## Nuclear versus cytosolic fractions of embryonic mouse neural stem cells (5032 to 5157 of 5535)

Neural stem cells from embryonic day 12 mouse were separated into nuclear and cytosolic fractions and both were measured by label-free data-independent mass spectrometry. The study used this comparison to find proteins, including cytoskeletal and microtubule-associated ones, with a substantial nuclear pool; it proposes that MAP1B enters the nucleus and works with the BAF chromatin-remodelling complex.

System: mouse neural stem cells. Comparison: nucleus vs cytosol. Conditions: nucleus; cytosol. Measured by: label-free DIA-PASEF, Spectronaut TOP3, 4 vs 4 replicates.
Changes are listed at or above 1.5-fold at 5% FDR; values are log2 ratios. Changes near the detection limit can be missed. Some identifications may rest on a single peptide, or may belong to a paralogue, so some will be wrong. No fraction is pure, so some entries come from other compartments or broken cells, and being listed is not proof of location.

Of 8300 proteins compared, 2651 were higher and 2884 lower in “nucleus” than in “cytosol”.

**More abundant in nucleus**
{"gene": "Cebpzos", "protein name": "Protein CEBPZOS", "log2 ratio": "+0.8", "replicates agreeing": "4/4"}
{"gene": "Rap2a", "protein name": "Ras-related protein Rap-2a", "log2 ratio": "+0.8", "replicates agreeing": "4/4"}
{"gene": "S1pr1", "protein name": "Sphingosine 1-phosphate receptor 1", "log2 ratio": "+0.8", "replicates agreeing": "4/4"}
{"gene": "Wdr70", "protein name": "WD repeat-containing protein 70", "log2 ratio": "+0.8", "replicates agreeing": "4/4"}
{"gene": "Ahdc1", "protein name": "Transcription factor Gibbin", "log2 ratio": "+0.8", "replicates agreeing": "4/4"}
{"gene": "Nudt21", "protein name": "Cleavage and polyadenylation specificity factor subunit 5", "log2 ratio": "+0.8", "replicates agreeing": "4/4"}
{"gene": "Ncor2", "protein name": "Nuclear receptor corepressor 2", "log2 ratio": "+0.8", "replicates agreeing": "4/4"}
{"gene": "Ufsp2", "protein name": "Ufm1-specific protease 2", "log2 ratio": "+0.8", "replicates agreeing": "4/4"}
{"gene": "Rbbp7", "protein name": "Histone-binding protein RBBP7", "log2 ratio": "+0.8", "replicates agreeing": "4/4"}
{"gene": "Adck1", "protein name": "AarF domain-containing protein kinase 1", "log2 ratio": "+0.8", "replicates agreeing": "4/4"}
{"gene": "Rars2", "protein name": "Probable arginine--tRNA ligase, mitochondrial", "log2 ratio": "+0.8", "replicates agreeing": "4/4"}
{"gene": "Stx4", "protein name": "Syntaxin-4", "log2 ratio": "+0.8", "replicates agreeing": "4/4"}
{"gene": "Pnkd", "protein name": "Probable thioesterase PNKD", "log2 ratio": "+0.8", "replicates agreeing": "4/4"}
{"gene": "Lrrc1", "protein name": "Leucine-rich repeat-containing protein 1", "log2 ratio": "+0.8", "replicates agreeing": "4/4"}
{"gene": "Cct8", "protein name": "T-complex protein 1 subunit theta", "log2 ratio": "+0.8", "replicates agreeing": "4/4"}
{"gene": "Timm8b", "protein name": "Mitochondrial import inner membrane translocase subunit Tim8 B", "log2 ratio": "+0.8", "replicates agreeing": "4/4"}
{"gene": "Raet1d", "protein name": "Retinoic acid early-inducible protein 1-delta", "log2 ratio": "+0.8", "replicates agreeing": "3/3"}
{"gene": "Lmtk2", "protein name": "Serine/threonine-protein kinase LMTK2", "log2 ratio": "+0.8", "replicates agreeing": "4/4"}
{"gene": "Ank3", "protein name": "Ankyrin-3", "log2 ratio": "+0.8", "replicates agreeing": "4/4"}
{"gene": "Znf787", "protein name": "Zinc finger protein 787", "log2 ratio": "+0.8", "replicates agreeing": "4/4"}
{"gene": "Pex6", "protein name": "Peroxisomal ATPase PEX6", "log2 ratio": "+0.8", "replicates agreeing": "4/4"}
{"gene": "Sapcd2", "protein name": "Suppressor APC domain-containing protein 2", "log2 ratio": "+0.8", "replicates agreeing": "4/4"}
{"gene": "Chchd4", "protein name": "Mitochondrial intermembrane space import and assembly protein 40", "log2 ratio": "+0.8", "replicates agreeing": "4/4"}
{"gene": "Bak1", "protein name": "Bcl-2 homologous antagonist/killer", "log2 ratio": "+0.8", "replicates agreeing": "4/4"}
{"gene": "Numbl", "protein name": "Numb-like protein", "log2 ratio": "+0.8", "replicates agreeing": "4/4"}
{"gene": "Dock6", "protein name": "Dedicator of cytokinesis protein 6", "log2 ratio": "+0.8", "replicates agreeing": "4/4"}
{"gene": "Akap1", "protein name": "A-kinase anchor protein 1, mitochondrial", "log2 ratio": "+0.8", "replicates agreeing": "4/4"}
{"gene": "Acot9", "protein name": "Acyl-coenzyme A thioesterase 9, mitochondrial", "log2 ratio": "+0.8", "replicates agreeing": "3/3"}
{"gene": "Yif1b", "protein name": "Protein YIF1B", "log2 ratio": "+0.8", "replicates agreeing": "4/4"}
{"gene": "Snapc4", "protein name": "snRNA-activating protein complex subunit 4", "log2 ratio": "+0.8", "replicates agreeing": "4/4"}
{"gene": "Lman2l", "protein name": "VIP36-like protein", "log2 ratio": "+0.8", "replicates agreeing": "4/4"}
{"gene": "Cadm4", "protein name": "Cell adhesion molecule 4", "log2 ratio": "+0.8", "replicates agreeing": "4/4"}
{"gene": "Mia3", "protein name": "Transport and Golgi organization protein 1 homolog", "log2 ratio": "+0.8", "replicates agreeing": "4/4"}
{"gene": "Nfatc3", "protein name": "Nuclear factor of activated T-cells, cytoplasmic 3", "log2 ratio": "+0.8", "replicates agreeing": "4/4"}
{"gene": "Zswim5", "protein name": "Zinc finger SWIM domain-containing protein 5", "log2 ratio": "+0.8", "replicates agreeing": "4/4"}
{"gene": "Isyna1", "protein name": "Inositol-3-phosphate synthase 1", "log2 ratio": "+0.8", "replicates agreeing": "4/4"}
{"gene": "Bet1l", "protein name": "BET1-like protein", "log2 ratio": "+0.8", "replicates agreeing": "4/4"}
{"gene": "Atp5mk", "protein name": "ATP synthase F(0) complex subunit k, mitochondrial", "log2 ratio": "+0.8", "replicates agreeing": "4/4"}
{"gene": "Srrt", "protein name": "Serrate RNA effector molecule homolog", "log2 ratio": "+0.8", "replicates agreeing": "4/4"}
{"gene": "Rassf8", "protein name": "Ras association domain-containing protein 8", "log2 ratio": "+0.8", "replicates agreeing": "4/4"}
{"gene": "Slit1", "protein name": "Slit homolog 1 protein", "log2 ratio": "+0.8", "replicates agreeing": "4/4"}
{"gene": "Sowahc", "protein name": "Ankyrin repeat domain-containing protein SOWAHC", "log2 ratio": "+0.8", "replicates agreeing": "4/4"}
{"gene": "Prpf40b", "protein name": "Pre-mRNA-processing factor 40 homolog B", "log2 ratio": "+0.8", "replicates agreeing": "4/4"}
{"gene": "Slc25a4", "protein name": "ADP/ATP translocase 1", "log2 ratio": "+0.8", "replicates agreeing": "4/4"}
{"gene": "Cmtm4", "protein name": "CKLF-like MARVEL transmembrane domain-containing protein 4", "log2 ratio": "+0.8", "replicates agreeing": "4/4"}
{"gene": "Gba1", "protein name": "Lysosomal acid glucosylceramidase", "log2 ratio": "+0.8", "replicates agreeing": "4/4"}
{"gene": "Arx", "protein name": "Homeobox protein ARX", "log2 ratio": "+0.8", "replicates agreeing": "4/4"}
{"gene": "Scaf8", "protein name": "SR-related and CTD-associated factor 8", "log2 ratio": "+0.8", "replicates agreeing": "4/4"}
{"gene": "Magi1", "protein name": "Membrane-associated guanylate kinase, WW and PDZ domain-containing protein 1", "log2 ratio": "+0.8", "replicates agreeing": "4/4"}
{"gene": "Syf2", "protein name": "Pre-mRNA-splicing factor SYF2", "log2 ratio": "+0.8", "replicates agreeing": "4/4"}
{"gene": "Znf12", "protein name": "Zinc finger protein 12", "log2 ratio": "+0.8", "replicates agreeing": "4/4"}
{"gene": "Gnb1", "protein name": "Guanine nucleotide-binding protein G(I)/G(S)/G(T) subunit beta-1", "log2 ratio": "+0.8", "replicates agreeing": "4/4"}
{"gene": "Plxna3", "protein name": "Plexin-A3", "log2 ratio": "+0.8", "replicates agreeing": "4/4"}
{"gene": "Znf830", "protein name": "Zinc finger protein 830", "log2 ratio": "+0.8", "replicates agreeing": "4/4"}
{"gene": "Uqcrh", "protein name": "Cytochrome b-c1 complex subunit 6, mitochondrial", "log2 ratio": "+0.8", "replicates agreeing": "4/4"}
{"gene": "Ppig", "protein name": "Peptidyl-prolyl cis-trans isomerase G", "log2 ratio": "+0.8", "replicates agreeing": "4/4"}
{"gene": "Tamm41", "protein name": "Phosphatidate cytidylyltransferase, mitochondrial", "log2 ratio": "+0.8", "replicates agreeing": "4/4"}
{"gene": "Apbb1ip", "protein name": "Amyloid beta A4 precursor protein-binding family B member 1-interacting protein", "log2 ratio": "+0.8", "replicates agreeing": "4/4"}
{"gene": "Tmem50b", "protein name": "Transmembrane protein 50B", "log2 ratio": "+0.8", "replicates agreeing": "4/4"}
{"gene": "Bap1", "protein name": "Ubiquitin carboxyl-terminal hydrolase BAP1", "log2 ratio": "+0.8", "replicates agreeing": "4/4"}
{"gene": "Tsfm", "protein name": "Elongation factor Ts, mitochondrial", "log2 ratio": "+0.8", "replicates agreeing": "4/4"}
{"gene": "Ndufb7", "protein name": "NADH dehydrogenase [ubiquinone] 1 beta subcomplex subunit 7", "log2 ratio": "+0.8", "replicates agreeing": "4/4"}
{"gene": "Pknox2", "protein name": "Homeobox protein PKNOX2", "log2 ratio": "+0.8", "replicates agreeing": "4/4"}

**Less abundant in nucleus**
{"gene name": "Timeless", "name": "Protein timeless homolog", "log2 ratio": -0.9, "replicates agreeing": "4/4"}
{"gene name": "Ankrd13a", "name": "Ankyrin repeat domain-containing protein 13A", "log2 ratio": -0.9, "replicates agreeing": "4/4"}
{"gene name": "Niban2", "name": "Protein Niban 2", "log2 ratio": -0.9, "replicates agreeing": "4/4"}
{"gene name": "Vwa5a", "name": "von Willebrand factor A domain-containing protein 5A", "log2 ratio": -0.9, "replicates agreeing": "4/4"}
{"gene name": "Rbm3", "name": "RNA-binding protein 3", "log2 ratio": -0.9, "replicates agreeing": "4/4"}
{"gene name": "Dapk3", "name": "Death-associated protein kinase 3", "log2 ratio": -0.9, "replicates agreeing": "4/4"}
{"gene name": "Ulk1", "name": "Serine/threonine-protein kinase ULK1", "log2 ratio": -0.9, "replicates agreeing": "4/4"}
{"gene name": "Zzef1", "name": "Zinc finger ZZ-type and EF-hand domain-containing protein 1", "log2 ratio": -0.9, "replicates agreeing": "4/4"}
{"gene name": "Sh3gl1", "name": "Endophilin-A2", "log2 ratio": -0.9, "replicates agreeing": "4/4"}
{"gene name": "Anapc4", "name": "Anaphase-promoting complex subunit 4", "log2 ratio": -0.9, "replicates agreeing": "4/4"}
{"gene name": "Pdrg1", "name": "p53 and DNA damage-regulated protein 1", "log2 ratio": -0.9, "replicates agreeing": "4/4"}
{"gene name": "Cnot3", "name": "CCR4-NOT transcription complex subunit 3", "log2 ratio": -0.9, "replicates agreeing": "4/4"}
{"gene name": "Add2", "name": "Beta-adducin", "log2 ratio": -0.9, "replicates agreeing": "4/4"}
{"gene name": "Apbb2", "name": "Amyloid beta precursor protein binding family B member 2", "log2 ratio": -0.9, "replicates agreeing": "3/3"}
{"gene name": "Mast4", "name": "Microtubule-associated serine/threonine-protein kinase 4", "log2 ratio": -0.9, "replicates agreeing": "4/4"}
{"gene name": "Dync2li1", "name": "Cytoplasmic dynein 2 light intermediate chain 1", "log2 ratio": -0.9, "replicates agreeing": "4/4"}
{"gene name": "Gabarapl1", "name": "Gamma-aminobutyric acid receptor-associated protein-like 1", "log2 ratio": -0.9, "replicates agreeing": "3/3"}
{"gene name": "Nelfe", "name": "Negative elongation factor E", "log2 ratio": -0.9, "replicates agreeing": "4/4"}
{"gene name": "Faap100", "name": "Fanconi anemia core complex-associated protein 100", "log2 ratio": -0.9, "replicates agreeing": "4/4"}
{"gene name": "Prrc2c", "name": "Protein PRRC2C", "log2 ratio": -0.9, "replicates agreeing": "4/4"}
{"gene name": "Mettl16", "name": "RNA N(6)-adenosine-methyltransferase METTL16", "log2 ratio": -0.9, "replicates agreeing": "4/4"}
{"gene name": "Gatd1", "name": "Glutamine amidotransferase-like class 1 domain-containing protein 1", "log2 ratio": -0.9, "replicates agreeing": "4/4"}
{"gene name": "Zfp57", "name": "Zinc finger protein 57", "log2 ratio": -0.9, "replicates agreeing": "4/4"}
{"gene name": "Pde4dip", "name": "Myomegalin", "log2 ratio": -0.9, "replicates agreeing": "4/4"}
{"gene name": "Tcf25", "name": "Ribosome quality control complex subunit TCF25", "log2 ratio": -0.9, "replicates agreeing": "4/4"}
{"gene name": "Wdfy3", "name": "WD repeat and FYVE domain-containing protein 3", "log2 ratio": -0.9, "replicates agreeing": "4/4"}
{"gene name": "Ptprz1", "name": "Receptor-type tyrosine-protein phosphatase zeta", "log2 ratio": -0.9, "replicates agreeing": "4/4"}
{"gene name": "Map3k3", "name": "Mitogen-activated protein kinase kinase kinase 3", "log2 ratio": -0.9, "replicates agreeing": "2/2"}
{"gene name": "Erc2", "name": "ERC protein 2", "log2 ratio": -0.9, "replicates agreeing": "4/4"}
{"gene name": "Gcc2", "name": "GRIP and coiled-coil domain-containing protein 2", "log2 ratio": -0.9, "replicates agreeing": "4/4"}
{"gene name": "Frat2", "name": "GSK-3-binding protein FRAT2", "log2 ratio": -0.9, "replicates agreeing": "2/2"}
{"gene name": "Rps6ka1", "name": "Ribosomal protein S6 kinase alpha-1", "log2 ratio": -0.9, "replicates agreeing": "4/4"}
{"gene name": "Hirip3", "name": "HIRA-interacting protein 3", "log2 ratio": -0.9, "replicates agreeing": "4/4"}
{"gene name": "Ttc8", "name": "Tetratricopeptide repeat protein 8", "log2 ratio": -0.9, "replicates agreeing": "4/4"}
{"gene name": "Nfatc4", "name": "Nuclear factor of activated T-cells, cytoplasmic 4", "log2 ratio": -0.9, "replicates agreeing": "4/4"}
{"gene name": "Vps41", "name": "Vacuolar protein sorting-associated protein 41 homolog", "log2 ratio": -0.9, "replicates agreeing": "4/4"}
{"gene name": "Cuedc2", "name": "CUE domain-containing protein 2", "log2 ratio": -0.9, "replicates agreeing": "4/4"}
{"gene name": "Oard1", "name": "ADP-ribose glycohydrolase OARD1", "log2 ratio": -0.9, "replicates agreeing": "4/4"}
{"gene name": "Npc2", "name": "NPC intracellular cholesterol transporter 2", "log2 ratio": -0.9, "replicates agreeing": "4/4"}
{"gene name": "Mcm5", "name": "DNA replication licensing factor MCM5", "log2 ratio": -0.9, "replicates agreeing": "4/4"}
{"gene name": "Dbf4", "name": "Protein DBF4 homolog A", "log2 ratio": -0.9, "replicates agreeing": "3/3"}
{"gene name": "Slfn9", "name": "Schlafen family member 9", "log2 ratio": -0.9, "replicates agreeing": "4/4"}
{"gene name": "Rnf40", "name": "E3 ubiquitin-protein ligase BRE1B", "log2 ratio": -0.9, "replicates agreeing": "4/4"}
{"gene name": "Tcea1", "name": "Transcription elongation factor A protein 1", "log2 ratio": -0.9, "replicates agreeing": "4/4"}
{"gene name": "Kctd20", "name": "BTB/POZ domain-containing protein KCTD20", "log2 ratio": -0.9, "replicates agreeing": "4/4"}
{"gene name": "Larp7", "name": "La-related protein 7", "log2 ratio": -0.9, "replicates agreeing": "4/4"}
{"gene name": "Ncald", "name": "Neurocalcin-delta", "log2 ratio": -0.9, "replicates agreeing": "2/2"}
{"gene name": "Tubgcp4", "name": "Gamma-tubulin complex component 4", "log2 ratio": -0.9, "replicates agreeing": "4/4"}
{"gene name": "Bex1", "name": "Protein BEX1", "log2 ratio": -0.9, "replicates agreeing": "2/2"}
{"gene name": "Ripk1", "name": "Receptor-interacting serine/threonine-protein kinase 1", "log2 ratio": -0.9, "replicates agreeing": "3/3"}
{"gene name": "Cnot6", "name": "CCR4-NOT transcription complex subunit 6", "log2 ratio": -0.9, "replicates agreeing": "4/4"}
{"gene name": "Rpl12", "name": "Large ribosomal subunit protein uL11", "log2 ratio": -0.9, "replicates agreeing": "4/4"}
{"gene name": "Ercc5", "name": "DNA excision repair protein ERCC-5", "log2 ratio": -0.9, "replicates agreeing": "4/4"}
{"gene name": "Ank2", "name": "Ankyrin-2", "log2 ratio": -0.9, "replicates agreeing": "4/4"}
{"gene name": "Nprl3", "name": "GATOR1 complex protein NPRL3", "log2 ratio": -0.8, "replicates agreeing": "3/3"}
{"gene name": "Cpped1", "name": "Serine/threonine-protein phosphatase CPPED1", "log2 ratio": -0.8, "replicates agreeing": "3/3"}
{"gene name": "Spg11", "name": "Spatacsin", "log2 ratio": -0.8, "replicates agreeing": "3/3"}
{"gene name": "Cacul1", "name": "CDK2-associated and cullin domain-containing protein 1", "log2 ratio": -0.8, "replicates agreeing": "4/4"}
{"gene name": "Hip1r", "name": "Huntingtin-interacting protein 1-related protein", "log2 ratio": -0.8, "replicates agreeing": "3/3"}
{"gene name": "Katna1", "name": "Katanin p60 ATPase-containing subunit A1", "log2 ratio": -0.8, "replicates agreeing": "4/4"}
{"gene name": "Nkiras2", "name": "NF-kappa-B inhibitor-interacting Ras-like protein 2", "log2 ratio": -0.8, "replicates agreeing": "4/4"}
{"gene name": "Tspyl5", "name": "Testis-specific Y-encoded-like protein 5", "log2 ratio": -0.8, "replicates agreeing": "3/3"}
{"gene name": "Hook3", "name": "Protein Hook homolog 3", "log2 ratio": -0.8, "replicates agreeing": "4/4"}